TEX55 – Testis-specific expressed protein 55, Homo sapiens

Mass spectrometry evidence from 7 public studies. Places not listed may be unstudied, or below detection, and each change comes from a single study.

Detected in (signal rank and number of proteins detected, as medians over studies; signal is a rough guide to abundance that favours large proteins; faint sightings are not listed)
- testis — #2000 of 5700 (1 study)
- sperm — #1400 of 2600 (5 studies, 830 to 2500)

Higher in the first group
- human NCI-H1944 lung adenocarcinoma cells | IFN-γ (48 h) vs no IFN-γ, both with negative control siRNA | 1.6-fold (n=3)